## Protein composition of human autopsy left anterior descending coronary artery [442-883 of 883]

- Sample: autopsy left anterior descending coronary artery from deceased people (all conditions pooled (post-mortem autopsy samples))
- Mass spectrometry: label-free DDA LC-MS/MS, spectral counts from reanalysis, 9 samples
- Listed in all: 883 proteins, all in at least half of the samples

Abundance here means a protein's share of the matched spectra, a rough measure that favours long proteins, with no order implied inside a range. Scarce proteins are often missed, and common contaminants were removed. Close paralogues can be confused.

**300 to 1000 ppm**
ACP1; AKR1B1; AKR1C1; ANG; ANK1; ARPC1B; ATP5ME; ATP5PF; BANF1; C1QA; C8A.
C8B; CAPZA2; CAPZB; CCT2; CLTB; CNPY2; COL21A1; COL3A1; CORO1A; COTL1; CRIP1.
CRK; CUTA; CYCS; DBI; DBNL; DUSP3; ECM1; EEA1; EFEMP1; EFHD1; EPB41L2.
EZR; FKBP1A; FKBP3; GLRX; GNB1; GPX1; GPX3; GRB2; H2AC1; H2AZ1; HAGH.
HEBP1; HNRNPH1; HSP90AA1; HSPA2; IGHG4; IGHV3-30-5; IGHV3-43D; IGKV3-11; IGKV3-20; IGKV4-1; IMMT.
JCHAIN; KRT18; KTN1; LDB3; LHPP; LRP1; LRPAP1; MATR3; MDH1; MIF; MTAP.
MYL2; NDUFA5; NDUFV2; NES; NPNT; OSTF1; OXCT1; PACSIN2; PCOLCE; PEA15; PFDN6.
PLA2G2A; PLS3; PPP1R14A; PPP1R7; PSMA1; PSMA6; PSMA7; PTBP1; PTGDS; PTGES3; PTMA.
PURA; RAB7A; RAD23B; RCN3; RPL11; RPL12; RPL13; RPL14; RPL23; RPL24; RPL26L1.
RPL35; RPS11; RPS21; RPS24; RPS28; RTCB; S100A13; S100A4; SBSPON; SDHB; SEPTIN2.
SEPTIN7; SERBP1; SERPINB1; SH3BGRL3; SNRPD2; SNX3; SUB1; SUCLG1; TFAM; TPD52L2; TPM3.
TPT1; TUBB2A; TUBB6; TXNL1; UBE2L3; UBE2V1; UCHL1; XRCC6; YBX1; ZYX.

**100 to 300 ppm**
ACTR1A; ADH5; AIF1L; AIFM1; AK3; AK4; AKR1C2; ALYREF; ANP32A; APOC2; APOD; APRT; ARPC3; ARPC5; ATP5F1D; ATP6V1G1; B2M.
BAG2; BIN1; BTF3; C1QBP; C1QC; C5; C7; C8G; CACYBP; CANX; CAP2; CAV1; CBX3; CCN5; CCS; CCT5; CD14.
CD5L; CFHR5; CFI; CFP; CHCHD3; CHMP2A; CIRBP; CKAP4; CLIC4; CNDP2; COL16A1; COL5A1; COL5A2; COL6A6; COMP; CORO1B; COX6B1.
CRKL; CRYZ; CS; CSPG4; CST3; CTSZ; CXCL12; CYB5A; CYB5R3; CZIB; DDAH1; DDX1; DECR1; DEFA3; DMTN; DNPH1; DYNC1H1.
EIF1AY; EIF2S1; EIF4B; EIF6; EPB41L3; ERP44; ESD; F10; F13A1; FBLN1; FBLN2; FBLN5; FERMT2; FHL2; FKBP2; FRZB; FUS.
GANAB; GLIPR2; GLOD4; GNAT1; GOT2; GPD1; GPI; GPNMB; GPX4; GRHPR; GSR; GSTO1; GUK1; H1-10; H1-5; HAAO; HCLS1.
HDGFL3; HINT2; HLA-B; HMGB2; HMGN1; HNRNPAB; HNRNPDL; HNRNPH3; HNRNPL; HNRNPR; HSPB7; IGHV3-72; IGHV6-1; IGKV1-27; IGKV1-6; IGKV2D-24; IGKV2D-30/IGKV2-30.
IGKV3-7; IGLV3-19; IGLV3-27; IGLV3-9; ILK; KANK2; KGD4; KHSRP; LAP3; LGALS3BP; LIMS2; LMOD1; LPA; LSM3; LYVE1; MACROH2A1; MAP1LC3A.
MFAP5; MTPN; MYBPC3; MYDGF; MYL4; MZB1; NACA; NAP1L4; NDUFA2; NDUFS4; NDUFS6; NEDD8; NIT2; NNT; NT5C; NT5E; NUCKS1.
OLA1; OLFML1; PA2G4; PABPC1; PAFAH1B1; PAWR; PCBD1; PDAP1; PDHB; PDLIM2; PDLIM5; PDXK; PF4; PFDN2; PFN2; PGM5; PHPT1.
PLEK; PLIN3; PNPO; PPBP; PPP1R12A; PPP1R12B; PPP2R2A; PRDX3; PRKAR2B; PSMA2; PSMA5; PSMC6; PSMD10; PSMD4; RACK1; RAD23A; RALY.
RAN; RANBP1; RAP1A; RARRES2; RBM3; RBM8A; RBMX; RCN2; RHOA; RIDA; RNH1; RPL15; RPL18; RPL18A; RPL21; RPL22; RPL27A.
RPL28; RPL30; RPL31; RPL32; RPL34; RPL36; RPL38; RPS10; RPS15; RPS23; RPS25; RPS27; RPS29; RPSA; RTN4; S100A6; S100B.
SCP2; SELENOP; SEPTIN9; SERPIND1; SLC4A1; SNRPD3; SORBS3; SPARC; SPP2; SRP14; SRP9; SSB; STOML2; STX7; SUMF2; SUSD2; TARDBP.
TBCA; TIMM13; TIMP1; TMOD2; TMOD3; TNFSF13; TNNC1; TNNI3; TPP1; TPPP3; TUBB4A; TWF2; TXN; TXNDC12; TXNDC17; UBE2N; UGDH.
UQCRC1; UQCRC2; UQCRFS1; USP5; VBP1; VDAC2; YWHAE; YWHAZ.

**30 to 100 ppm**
ACTBL2; ACYP2; ADD3; ALDH9A1; APOC1; ARPC1A; ATP6V1E1; C11orf96; CDH1; CHMP3; COL4A5; COX7A2; CRTAC1; DAZAP1.
DBN1; DNAJB4; DUT; EMILIN2; FBP1; FKBP4; GATD3; GDI1; GNG12; H2BC26; HNRNPA0; IGFBP5; LDHB; LRRC47.
MESD; MPST; MUSTN1; MYH14; NENF; NHERF1; NOL3; NSFL1C; PCBP1; PFDN5; PIR; PSMC4; PURB; SCRN1.
SNU13; SRSF1; SRSF3; STMN1; TUBB3; UGP2.